## ACS1 (Acetyl-coenzyme A synthetase), Candida albicans

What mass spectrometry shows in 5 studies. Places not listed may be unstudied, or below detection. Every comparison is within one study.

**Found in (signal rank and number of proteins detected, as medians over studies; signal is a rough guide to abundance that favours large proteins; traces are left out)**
- bone marrow-derived macrophages (Mus musculus with Candida albicans) — rank 380 of 9300 (1 study)
- cultured cells — rank 1200 of 3600 (3 studies, 360 to 2000)

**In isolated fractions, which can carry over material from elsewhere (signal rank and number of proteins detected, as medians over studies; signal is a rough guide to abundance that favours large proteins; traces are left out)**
- biofilm, extracellular vesicles — rank 11 of 400 (1 study)

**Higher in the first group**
- Spider medium vs YNB minimal medium [Candida albicans SC5314 cells]: 2.9× (n=4)